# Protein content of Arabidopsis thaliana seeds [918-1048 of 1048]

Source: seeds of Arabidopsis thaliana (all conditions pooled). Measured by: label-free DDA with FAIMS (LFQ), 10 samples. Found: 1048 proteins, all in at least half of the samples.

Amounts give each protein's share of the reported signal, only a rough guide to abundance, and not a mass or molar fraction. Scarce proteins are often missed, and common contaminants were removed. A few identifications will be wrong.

{"rank": 918, "gene": "NTF2", "accession": "Q9FME2", "name": "Nuclear transport factor 2", "amount (ppm)": 15}
{"rank": 919, "gene": "IBI1", "accession": "Q9M084", "name": "Aspartate--tRNA ligase 2, cytoplasmic", "amount (ppm)": 15}
{"rank": 920, "gene": "CYP89A9", "accession": "Q9SRQ1", "name": "Cytochrome P450 89A9", "amount (ppm)": 15}
{"rank": 921, "gene": "ARA1", "accession": "O23461", "name": "L-arabinokinase", "amount (ppm)": 15}
{"rank": 922, "gene": "ACX3", "accession": "P0CZ23", "name": "Acyl-coenzyme A oxidase 3, peroxisomal", "amount (ppm)": 15}
{"rank": 923, "gene": "At4g29120", "accession": "Q9SZE1", "name": "Probable 3-hydroxyisobutyrate dehydrogenase-like 1, mitochondrial", "amount (ppm)": 15}
{"rank": 924, "gene": "GER2/GER1", "accession": "Q9LMU0", "name": "Putative GDP-L-fucose synthase 2", "amount (ppm)": 15}
{"rank": 925, "gene": "HCF136", "accession": "O82660", "name": "Photosystem II stability/assembly factor HCF136, chloroplastic", "amount (ppm)": 15}
{"rank": 926, "gene": "At1g52360/At3g15980", "accession": "Q9C827", "name": "Coatomer subunit beta'-2", "amount (ppm)": 15}
{"rank": 927, "gene": "GLIP6", "accession": "Q9C996", "name": "GDSL esterase/lipase 6", "amount (ppm)": 15}
{"rank": 928, "gene": "At3g08740", "accession": "AT3G08740", "name": "translation elongation factor *(EF-P)", "amount (ppm)": 15}
{"rank": 929, "gene": "FAD-OXR", "accession": "Q9SUC6", "name": "Berberine bridge enzyme-like 22", "amount (ppm)": 15}
{"rank": 930, "gene": "PME3", "accession": "O49006", "name": "Pectinesterase/pectinesterase inhibitor 3", "amount (ppm)": 15}
{"rank": 931, "gene": "ANN1", "accession": "Q9SYT0", "name": "Annexin D1", "amount (ppm)": 14}
{"rank": 932, "gene": "ACS", "accession": "B9DGD6", "name": "Acetyl-coenzyme A synthetase, chloroplastic/glyoxysomal", "amount (ppm)": 14}
{"rank": 933, "gene": "STR2", "accession": "Q24JL3", "name": "Thiosulfate/3-mercaptopyruvate sulfurtransferase 2", "amount (ppm)": 14}
{"rank": 934, "gene": "EBM", "accession": "Q75W54", "name": "Mannosylglycoprotein endo-beta-mannosidase", "amount (ppm)": 14}
{"rank": 935, "gene": "TIF3D1", "accession": "P56820", "name": "Eukaryotic translation initiation factor 3 subunit D", "amount (ppm)": 14}
{"rank": 936, "gene": "FQR1/At4g27270", "accession": "Q9LSQ5", "name": "NAD(P)H dehydrogenase (quinone) FQR1", "amount (ppm)": 14}
{"rank": 937, "gene": "DRT102", "accession": "Q05212", "name": "DNA damage-repair/toleration protein DRT102", "amount (ppm)": 14}
{"rank": 938, "gene": "At3g05190", "accession": "Q8W0Z7", "name": "Branched-chain-amino-acid aminotransferase-like protein 1", "amount (ppm)": 14}
{"rank": 939, "gene": "RABA2C", "accession": "Q96283", "name": "Ras-related protein RABA2c", "amount (ppm)": 13}
{"rank": 940, "gene": "LHCB5", "accession": "Q9XF89", "name": "Chlorophyll a-b binding protein CP26, chloroplastic", "amount (ppm)": 13}
{"rank": 941, "gene": "RABE1D/RABE1C/RABE1E", "accession": "Q9LZD4", "name": "Ras-related protein RABE1d", "amount (ppm)": 13}
{"rank": 942, "gene": "DAP", "accession": "Q93ZN9", "name": "LL-diaminopimelate aminotransferase, chloroplastic", "amount (ppm)": 13}
{"rank": 943, "gene": "At1g22430", "accession": "Q9SK86", "name": "Alcohol dehydrogenase-like 1", "amount (ppm)": 13}
{"rank": 944, "gene": "SCPL35", "accession": "Q9LEY1", "name": "Serine carboxypeptidase-like 35", "amount (ppm)": 13}
{"rank": 945, "gene": "psbA", "accession": "P83755", "name": "Photosystem II protein D1", "amount (ppm)": 13}
{"rank": 946, "gene": "PAP9", "accession": "Q9M2P7", "name": "Probable plastid-lipid-associated protein 9, chloroplastic", "amount (ppm)": 13}
{"rank": 947, "gene": "GRF7", "accession": "Q96300", "name": "14-3-3-like protein GF14 nu", "amount (ppm)": 13}
{"rank": 948, "gene": "At3g12260", "accession": "Q9LHI0", "name": "NADH dehydrogenase [ubiquinone] 1 alpha subcomplex subunit 6", "amount (ppm)": 12}
{"rank": 949, "gene": "AT3G07720.1", "accession": "AT3G07720.1", "name": "", "amount (ppm)": 12}
{"rank": 950, "gene": "At3g15180", "accession": "AT3G15180", "name": "ARM repeat superfamily protein", "amount (ppm)": 12}
{"rank": 951, "gene": "PDS5A", "accession": "B6EUB3", "name": "Sister chromatid cohesion protein PDS5 homolog A", "amount (ppm)": 12}
{"rank": 952, "gene": "PHB1", "accession": "O49460", "name": "Prohibitin-1, mitochondrial", "amount (ppm)": 12}
{"rank": 953, "gene": "CSD3/CSD1", "accession": "Q9FK60", "name": "Superoxide dismutase [Cu-Zn] 3", "amount (ppm)": 12}
{"rank": 954, "gene": "TRN1", "accession": "Q8H0U4", "name": "Transportin-1", "amount (ppm)": 12}
{"rank": 955, "gene": "At5g38830", "accession": "B3LFA4", "name": "Cysteine--tRNA ligase 2, cytoplasmic", "amount (ppm)": 12}
{"rank": 956, "gene": "TOL2", "accession": "Q9LNC6", "name": "TOM1-like protein 2", "amount (ppm)": 12}
{"rank": 957, "gene": "EIF(ISO)4G1", "accession": "Q93ZT6", "name": "Eukaryotic translation initiation factor isoform 4G-1", "amount (ppm)": 12}
{"rank": 958, "gene": "At5g51830", "accession": "Q9FLH8", "name": "Probable fructokinase-7", "amount (ppm)": 12}
{"rank": 959, "gene": "QCR7-1", "accession": "Q9SUU5", "name": "Cytochrome b-c1 complex subunit 7-1, mitochondrial", "amount (ppm)": 12}
{"rank": 960, "gene": "At5g11680", "accession": "AT5G11680", "name": "Classical AGP protein", "amount (ppm)": 12}
{"rank": 961, "gene": "At3g12050", "accession": "AT3G12050", "name": "Uncharacterized protein At3g12050", "amount (ppm)": 12}
{"rank": 962, "gene": "TSB1/TSB2", "accession": "P14671", "name": "Tryptophan synthase beta chain 1, chloroplastic", "amount (ppm)": 12}
{"rank": 963, "gene": "ASN1", "accession": "P49078", "name": "Asparagine synthetase [glutamine-hydrolyzing] 1", "amount (ppm)": 11}
{"rank": 964, "gene": "At2g35040", "accession": "AT2G35040", "name": "MGS-like domain-containing protein", "amount (ppm)": 11}
{"rank": 965, "gene": "GH3.15", "accession": "Q8GZ29", "name": "Indole-3-acetic acid-amido synthetase GH3.15", "amount (ppm)": 11}
{"rank": 966, "gene": "ILA", "accession": "F4I893", "name": "Protein ILITYHIA", "amount (ppm)": 11}
{"rank": 967, "gene": "PECT1", "accession": "Q9ZVI9", "name": "Ethanolamine-phosphate cytidylyltransferase", "amount (ppm)": 11}
{"rank": 968, "gene": "NDC1", "accession": "Q8GXR9", "name": "Alternative NAD(P)H-ubiquinone oxidoreductase C1, chloroplastic/mitochondrial", "amount (ppm)": 11}
{"rank": 969, "gene": "TPR1/TPR4/TPL", "accession": "Q0WV90", "name": "Topless-related protein 1", "amount (ppm)": 11}
{"rank": 970, "gene": "AKHSDH1", "accession": "Q9SA18", "name": "Bifunctional aspartokinase/homoserine dehydrogenase 1, chloroplastic", "amount (ppm)": 11}
{"rank": 971, "gene": "At3g56460", "accession": "AT3G56460", "name": "Enoyl reductase (ER) domain-containing protein", "amount (ppm)": 11}
{"rank": 972, "gene": "At2g25280", "accession": "AT2G25280", "name": "Protein MEMO1", "amount (ppm)": 11}
{"rank": 973, "gene": "HIR4", "accession": "Q9FHM7", "name": "Hypersensitive-induced response protein 4", "amount (ppm)": 11}
{"rank": 974, "gene": "At1g09620", "accession": "F4I116", "name": "Leucine--tRNA ligase, cytoplasmic", "amount (ppm)": 11}
{"rank": 975, "gene": "PURA", "accession": "Q96529", "name": "Adenylosuccinate synthetase, chloroplastic", "amount (ppm)": 11}
{"rank": 976, "gene": "At5g61970", "accession": "AT5G61970", "name": "Signal recognition particle subunit SRP68", "amount (ppm)": 11}
{"rank": 977, "gene": "At3g08030", "accession": "AT3G08030", "name": "Uncharacterized protein At3g08030", "amount (ppm)": 11}
{"rank": 978, "gene": "AT1G80890", "accession": "AT1G80890", "name": "outer envelope protein 9.2", "amount (ppm)": 11}
{"rank": 979, "gene": "AT4G38350.1", "accession": "AT4G38350.1", "name": "Niemann-Pick disease type C1-2", "amount (ppm)": 11}
{"rank": 980, "gene": "HMGB5", "accession": "O49597", "name": "High mobility group B protein 5", "amount (ppm)": 11}
{"rank": 981, "gene": "OST48", "accession": "Q944K2", "name": "Dolichyl-diphosphooligosaccharide--protein glycosyltransferase 48 kDa subunit", "amount (ppm)": 10}
{"rank": 982, "gene": "UBP13", "accession": "Q84WU2", "name": "Ubiquitin C-terminal hydrolase 13", "amount (ppm)": 10}
{"rank": 983, "gene": "HSP70-2/HSP70-18", "accession": "P22954", "name": "Heat shock 70 kDa protein 2", "amount (ppm)": 10}
{"rank": 984, "gene": "CWINV1", "accession": "Q43866", "name": "Beta-fructofuranosidase, insoluble isoenzyme CWINV1", "amount (ppm)": 10}
{"rank": 985, "gene": "ALDH2C4", "accession": "Q56YU0", "name": "Aldehyde dehydrogenase family 2 member C4", "amount (ppm)": 10}
{"rank": 986, "gene": "AT2G26740.1", "accession": "AT2G26740.1", "name": "soluble epoxide hydrolase", "amount (ppm)": 9.9}
{"rank": 987, "gene": "VHA-E1/VHA-E2", "accession": "Q39258", "name": "V-type proton ATPase subunit E1", "amount (ppm)": 9.8}
{"rank": 988, "gene": "VTC4", "accession": "Q9M8S8", "name": "Inositol-phosphate phosphatase", "amount (ppm)": 9.7}
{"rank": 989, "gene": "MEE23", "accession": "O64743", "name": "Monolignol oxidoreductase AtBBE-like 15", "amount (ppm)": 9.3}
{"rank": 990, "gene": "FAP3", "accession": "Q9C8L2", "name": "Fatty-acid-binding protein 3, chloroplastic", "amount (ppm)": 9.2}
{"rank": 991, "gene": "AT1G04170", "accession": "AT1G04170", "name": "eukaryotic translation initiation factor 2 gamma subunit", "amount (ppm)": 9.2}
{"rank": 992, "gene": "MRF3", "accession": "Q8W4Q4", "name": "MA3 DOMAIN-CONTAINING TRANSLATION REGULATORY FACTOR 3", "amount (ppm)": 8.7}
{"rank": 993, "gene": "THFS", "accession": "Q9SPK5", "name": "Formate--tetrahydrofolate ligase", "amount (ppm)": 8.5}
{"rank": 994, "gene": "MDAR1", "accession": "Q9LFA3", "name": "Monodehydroascorbate reductase 1, peroxisomal", "amount (ppm)": 8.4}
{"rank": 995, "gene": "ARP4", "accession": "Q84M92", "name": "Actin-related protein 4", "amount (ppm)": 8.4}
{"rank": 996, "gene": "VDAC2", "accession": "Q9FJX3", "name": "Mitochondrial outer membrane protein porin 2", "amount (ppm)": 8.4}
{"rank": 997, "gene": "At3g13860", "accession": "Q93ZM7", "name": "Chaperonin CPN60-like 2, mitochondrial", "amount (ppm)": 8.3}
{"rank": 998, "gene": "GAMMACA1", "accession": "Q9FWR5", "name": "Gamma carbonic anhydrase 1, mitochondrial", "amount (ppm)": 8.3}
{"rank": 999, "gene": "At1g21900", "accession": "Q8RWM6", "name": "Transmembrane emp24 domain-containing protein p24delta5", "amount (ppm)": 8.1}
{"rank": 1000, "gene": "IDH5/IDH6", "accession": "Q945K7", "name": "Isocitrate dehydrogenase [NAD] catalytic subunit 5, mitochondrial", "amount (ppm)": 8.1}
{"rank": 1001, "gene": "FKBP12", "accession": "Q8LGG0", "name": "Peptidyl-prolyl cis-trans isomerase FKBP12", "amount (ppm)": 8.1}
{"rank": 1002, "gene": "SRP-54C/SRP-54A/SRP-54B", "accession": "P49967", "name": "Signal recognition particle subunit SRP54 3", "amount (ppm)": 8.1}
{"rank": 1003, "gene": "BSL1", "accession": "Q8L7U5", "name": "Serine/threonine-protein phosphatase BSL1", "amount (ppm)": 7.7}
{"rank": 1004, "gene": "RABA1A", "accession": "P28185", "name": "Ras-related protein RABA1a", "amount (ppm)": 7.6}
{"rank": 1005, "gene": "PSAE1", "accession": "Q9S831", "name": "Photosystem I reaction center subunit IV A, chloroplastic", "amount (ppm)": 7.5}
{"rank": 1006, "gene": "At3g57890", "accession": "AT3G57890", "name": "TBCC domain-containing protein 1", "amount (ppm)": 7.3}
{"rank": 1007, "gene": "ALY1", "accession": "Q8L773", "name": "THO complex subunit 4A", "amount (ppm)": 7.1}
{"rank": 1008, "gene": "At2g21720", "accession": "AT2G21720", "name": "ArgH (DUF639)", "amount (ppm)": 6.9}
{"rank": 1009, "gene": "MET1", "accession": "Q94BS2", "name": "Protein MET1, chloroplastic", "amount (ppm)": 6.9}
{"rank": 1010, "gene": "PDIL1-3", "accession": "Q8VX13", "name": "Protein disulfide isomerase-like 1-3", "amount (ppm)": 6.7}
{"rank": 1011, "gene": "CAND1", "accession": "Q8L5Y6", "name": "Cullin-associated NEDD8-dissociated protein 1", "amount (ppm)": 6.7}
{"rank": 1012, "gene": "At1g72550", "accession": "Q9SGE9", "name": "Phenylalanine--tRNA ligase beta subunit, cytoplasmic", "amount (ppm)": 6.7}
{"rank": 1013, "gene": "At5g01390", "accession": "AT5G01390", "name": "J domain-containing protein", "amount (ppm)": 6.6}
{"rank": 1014, "gene": "CARB", "accession": "Q42601", "name": "Carbamoyl phosphate synthase arginine-specific large chain, chloroplastic", "amount (ppm)": 6.4}
{"rank": 1015, "gene": "EIF4A3", "accession": "Q94A52", "name": "Eukaryotic initiation factor 4A-III homolog", "amount (ppm)": 6.4}
{"rank": 1016, "gene": "OBL1", "accession": "F4JFU8", "name": "Triacylglycerol lipase OBL1", "amount (ppm)": 6.3}
{"rank": 1017, "gene": "GRXS17", "accession": "Q9ZPH2", "name": "Monothiol glutaredoxin-S17", "amount (ppm)": 6.2}
{"rank": 1018, "gene": "At3g02760", "accession": "F4IYF8", "name": "Histidine--tRNA ligase, cytoplasmic", "amount (ppm)": 6.2}
{"rank": 1019, "gene": "ISPH", "accession": "Q94B35", "name": "4-hydroxy-3-methylbut-2-enyl diphosphate reductase, chloroplastic", "amount (ppm)": 6}
{"rank": 1020, "gene": "CSN5A", "accession": "Q8LAZ7", "name": "COP9 signalosome complex subunit 5a", "amount (ppm)": 6}
{"rank": 1021, "gene": "At5g11560", "accession": "AT5G11560", "name": "ER membrane protein complex subunit 1", "amount (ppm)": 5.9}
{"rank": 1022, "gene": "At5g49555", "accession": "AT5G49555", "name": "Pyridine nucleotide-disulfide oxidoreductase domain-containing protein 2", "amount (ppm)": 5.8}
{"rank": 1023, "gene": "SNX1", "accession": "Q9FG38", "name": "Sorting nexin 1", "amount (ppm)": 5.8}
{"rank": 1024, "gene": "PYRD", "accession": "P32746", "name": "Dihydroorotate dehydrogenase (quinone), mitochondrial", "amount (ppm)": 5.7}
{"rank": 1025, "gene": "LTA2", "accession": "Q9SQI8", "name": "Dihydrolipoyllysine-residue acetyltransferase component 4 of pyruvate dehydrogenase complex, chloroplastic", "amount (ppm)": 5.7}
{"rank": 1026, "gene": "HSP70-17", "accession": "F4JMJ1", "name": "Heat shock 70 kDa protein 17", "amount (ppm)": 5.4}
{"rank": 1027, "gene": "AGT1", "accession": "Q56YA5", "name": "Serine--glyoxylate aminotransferase", "amount (ppm)": 5.2}
{"rank": 1028, "gene": "PMD2", "accession": "Q9SHJ6", "name": "Peroxisomal and mitochondrial division factor 2", "amount (ppm)": 5.2}
{"rank": 1029, "gene": "At5g08530", "accession": "Q9FNN5", "name": "NADH dehydrogenase [ubiquinone] flavoprotein 1, mitochondrial", "amount (ppm)": 4.8}
{"rank": 1030, "gene": "P4H4", "accession": "Q8LAN3", "name": "Probable prolyl 4-hydroxylase 4", "amount (ppm)": 4.8}
{"rank": 1031, "gene": "CSN2", "accession": "Q8W207", "name": "COP9 signalosome complex subunit 2", "amount (ppm)": 4.5}
{"rank": 1032, "gene": "BOLA1", "accession": "Q682I1", "name": "Protein BOLA1, chloroplastic", "amount (ppm)": 4.4}
{"rank": 1033, "gene": "RBL15", "accession": "Q8LB17", "name": "Rhomboid-like protein 15", "amount (ppm)": 4.1}
{"rank": 1034, "gene": "PA200", "accession": "F4JC97", "name": "Proteasome activator subunit 4", "amount (ppm)": 4.1}
{"rank": 1035, "gene": "At5g15910", "accession": "AT5G15910", "name": "NAD(P)-binding Rossmann-fold superfamily protein", "amount (ppm)": 4}
{"rank": 1036, "gene": "At5g06120", "accession": "AT5G06120", "name": "ARM repeat superfamily protein", "amount (ppm)": 3.9}
{"rank": 1037, "gene": "MTV1", "accession": "Q9C5H4", "name": "Protein MODIFIED TRANSPORT TO THE VACUOLE 1", "amount (ppm)": 3.7}
{"rank": 1038, "gene": "BXL3", "accession": "Q9LXD6", "name": "Beta-D-xylosidase 3", "amount (ppm)": 3.6}
{"rank": 1039, "gene": "ENO3", "accession": "Q9ZW34", "name": "Cytosolic enolase 3", "amount (ppm)": 3.5}
{"rank": 1040, "gene": "BIG5", "accession": "F4IXW2", "name": "Brefeldin A-inhibited guanine nucleotide-exchange protein 5", "amount (ppm)": 3.5}
{"rank": 1041, "gene": "BXL1", "accession": "Q9FGY1", "name": "Beta-D-xylosidase 1", "amount (ppm)": 3.4}
{"rank": 1042, "gene": "PIMT2", "accession": "Q64J17", "name": "Protein-L-isoaspartate O-methyltransferase 2", "amount (ppm)": 3.3}
{"rank": 1043, "gene": "At1g14450/At2g02510", "accession": "Q9M9R9", "name": "NADH dehydrogenase [ubiquinone] 1 beta subcomplex subunit 3-B", "amount (ppm)": 3.1}
{"rank": 1044, "gene": "IMPA2", "accession": "F4JL11", "name": "Importin subunit alpha-2", "amount (ppm)": 3.1}
{"rank": 1045, "gene": "SDP6", "accession": "Q9SS48", "name": "Glycerol-3-phosphate dehydrogenase SDP6, mitochondrial", "amount (ppm)": 2.9}
{"rank": 1046, "gene": "At3g07090", "accession": "AT3G07090", "name": "AT3G07090 protein", "amount (ppm)": 2.7}
{"rank": 1047, "gene": "OOP", "accession": "Q94AM1", "name": "Organellar oligopeptidase A, chloroplastic/mitochondrial", "amount (ppm)": 2.4}
{"rank": 1048, "gene": "NFYC3/NFYC9/NFYC1/…", "accession": "Q9ZVL3", "name": "Nuclear transcription factor Y subunit C-3", "amount (ppm)": 1.9}